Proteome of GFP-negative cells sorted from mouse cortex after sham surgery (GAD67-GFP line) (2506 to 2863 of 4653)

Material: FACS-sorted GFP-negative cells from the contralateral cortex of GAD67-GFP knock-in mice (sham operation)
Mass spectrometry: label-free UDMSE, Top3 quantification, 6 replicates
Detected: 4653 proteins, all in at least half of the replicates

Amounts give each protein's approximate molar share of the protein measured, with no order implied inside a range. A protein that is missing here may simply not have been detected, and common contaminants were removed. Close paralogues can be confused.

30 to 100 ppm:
Abracl
Acacb
Acad11
Acad8
Acap2
Acat2
Acbd5
Acyp2
Adap2
Adcy7
Afap1l2
Akap12
Akna
Alg2
Alox5
Anapc2
Ankrd26
Ap2s1
Apoa1
Arid1a
Asl
Asxl3
Atp1b3
Atp2b4
Atp8b2
B2m
Blm
Bltp3b
Bmp2k
Bod1l
Brk1
Brpf1
Cacna1b
Camk1d
Camk2g
Camp
Capns2
Casp8
Cast
Casz1
Cbs
Cc2d2a
Ccdc134
Ccdc38
Ccdc73
Cdc16
Cdipt
Celf1
Celsr2
Cep126
Cep135
Cep152
Cep295
Cggbp1
Clic5
Clptm1
Cmtm7
Cnn2
Cnnm4
Cnot1
Cnrip1
Cobll1
Comtd1
Copg2
Cops5
Cops7a
Cpap
Cpne1
Cpne2
Cpne5
Cramp1
Crat
Crebbp
Crip2
Crkl
Ctcfl
Ctnnd1
Ctsl
Cwc15
Dag1
Dctn4
Ddrgk1
Ddx18
Dhrs4
Dhx8
Dis3
Dixdc1
Dmap1
Dna2
Dnm3
Dock1
Dock2
Dpp7
Drg1
Drg2
Dync1li1
Dynlrb1
Ehmt1
Eif3e
Eif3m
Eif5b
Elavl4
Emc7
Enah
Eno2
Epb41l3
Epdr1
Epha7
Ephb3
Ephx1
Eps8
Erlin1
Ermp1
Exoc3
Exosc6
Exosc7
F13a1
F8
Fadd
Fam114a2
Fam120c
Fam135a
Fancd2
Farp2
Fat3
Fnbp1
Fnta
Frmpd4
Galc
Galnt17
Gcc2
Gcdh
Gcn1
Gdpd1
Gja1
Gna11
Gnai3
Gpt2
Gramd1b
Grk3
Gse1
Gss
Gvin1
Gyg1
H2-K1
Habp4
Hbb-y
Hexa
Hltf
Hmgn5
Hs2st1
Hspa13
Hspa2
Hspg2
Iars2
Ift74
Igbp1
Igfn1
Ikzf1
Invs
Iqca1l
Itgb5
Jagn1
Jpt1
Kat6b
Kif15
Kndc1
Krt8
Lamp2
Lamtor3
Ldhc
Lrba
Lrriq1
Luc7l
Mad1l1
Map1lc3b
Map1s
Mbnl1
Me1
Mif4gd
Mrpl40
Mrps23
Mrps9
Msi1
mt-Nd3
Mt2
Mtus1
Myh14
Myl6b
Myl9
Myo10
Myo15a
Myo18a
Myo1b
Nalcn
Nck1
Ncstn
Ndnf
Ndufa11
Ndufaf2
Nedd4
Nek7
Nfs1
Nhp2
Nlrp1a
Nlrp1b
Noc2l
Nudcd2
Nudt5
Nup188
Nup88
Otud6b
Otulinl
P4ha1
Pbxip1
Pcbp4
Pck2
Pcnx3
Pcyt1a
Pcyt2
Pdia5
Pdxp
Pepd
Per3
Pfdn2
Pfkl
Pgrmc1
Phlpp1
Phpt1
Pik3c2a
Pin1
Pitpnb
Pla2g15
Pla2r1
Plaa
Plxnb2
Pmpcb
Pola1
Polr3b
Ppm1b
Ppm1f
Ppme1
Ppp2cb
Ppp5c
Pqbp1
Prex2
Prkar2b
Prkcd
Prmt8
Prps2
Prrc1
Prrc2b
Ptges2
Ptpn1
Ptpn13
Ptprc
Ptprj
Pum1
Q9D937 – Uncharacterized protein C11orf98 homolog
Qrich1
Rab15
Rab31
Rab3il1
Rab8a
Rac2
Rad23a
Rad50
Rap1gap
Rap2c
Rasip1
Rbbp5
Rbm42
Rcsd1
Rela
Rmdn3
Rnf214
RtcA
Rtf1
Scamp1
Scap
Sdf4
Sec11a
Sec63
Seh1l
Sel1l
Selenbp1
Sephs1
Septin4
Slc12a1
Slc1a4
Slc4a1
Slk
Smarcd2
Smndc1
Snap29
Snap91
Spag17
Spart
Spef2
Srm
Srpk2
Stam
Stam2
Stard9
Steep1
Stmn2
Strn
Stx1b
Stxbp3
Syngap1
Tars1
Tbcb
Tbl2
Tcf20
Tdrd7
Tfam
Thoc6
Thoc7
Thsd1
Thyn1
Timm50
Tjp2
Tle3
Tmco5a
Tmem87a
Tmtc3
Tmx4
Tnpo2
Tp53bp1
Trim2
Trpm1
Trpm7
Tsg101
Tubb1
Tubgcp3
Txndc17
Txnl4a
Uba3
Ube2j1
Ufd1
Ugdh
Unc13a
Unc13d
Urgcp
Utp15
Vamp8
Vcan
Vps26b
Vwf
Washc2
Washc4
Wtap
Wwc1
Xpc
Zc3h14
Zmat2
Znf148
Znf521